# PP_0412 Polyamine ABC transporter, periplasmic polyamine-binding protein, Pseudomonas putida [Q88QS6]

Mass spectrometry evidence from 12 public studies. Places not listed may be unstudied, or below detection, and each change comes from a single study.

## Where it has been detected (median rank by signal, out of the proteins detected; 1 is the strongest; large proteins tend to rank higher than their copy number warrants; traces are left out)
- cultured cells; no. 800 of 2100 (12 studies, middle half 610 to 990)

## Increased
- fleQ deletion vs parent strain — engineered Pseudomonas putida KT2440 strain 2162 cells — 1.9x (n=4)
- gacA deletion vs parent strain — engineered Pseudomonas putida KT2440 strain 2162 cells — 4.8x (n=4)
- CRISPRi of PP_0813, PP_0814 vs control strain — Pseudomonas putida KT2440 isoprenol-producing CRISPRi strains — 2.5x (n=3)
- CRISPRi of PP_0813, PP_0815, PP_1317 vs control strain — Pseudomonas putida KT2440 isoprenol-producing CRISPRi strains — 2.7x (n=3)
- CRISPRi PP_0368+PP_0528+PP_0812 vs control strain — Pseudomonas putida KT2440 CRISPRi strains engineered for isoprenol production — 1.9x (n=3)
- CRISPRi PP_0368+PP_0812+PP_0814 vs control strain — Pseudomonas putida KT2440 CRISPRi strains engineered for isoprenol production — 1.9x (n=3)
- CRISPRi PP_0812+PP_0813+PP_0814 vs control strain — Pseudomonas putida KT2440 CRISPRi strains engineered for isoprenol production — 2.1x (n=3)
- CRISPRi PP_0812+PP_0813+PP_4189 vs control strain — Pseudomonas putida KT2440 CRISPRi strains engineered for isoprenol production — 2x (n=3); this study has 2 more such comparisons

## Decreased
- L-malate added to D-alanine vs D-alanine alone — engineered Pseudomonas putida KT2440 strain grown in M9 minimal medium — 5.5x (n=3)
- isoprenol vs no isoprenol — Pseudomonas putida KT2440 strain HGL0638 cultured in M9 glucose medium — 4.3x (n=3)
- isoprenol vs no isoprenol — Pseudomonas putida KT2440 strain HGL0640 cultured in M9 glucose medium — 4.3x (n=3)
- high sugar mixture vs glucose minimal medium, evolved strain LSM1 — cells of engineered Pseudomonas putida KT2440 strains — 2.1x (n=4)
- 48 h vs 8 h in deepwell plates — Pseudomonas putida KT2440 engineered strain 2595 — 4.3x (n=3)
- 30 mM NaF vs no NaF in PP_3125 deletion — Pseudomonas putida KT2440 cells in early exponential growth — 1.9x (n=3)
- 0.5 uM PQQ vs DMSO, start-phase culture — Pseudomonas putida KT2440 cells — 2.2x (n=4)
- 50 uM PQQ vs DMSO, start-phase culture — Pseudomonas putida KT2440 cells — 5.7x (n=4)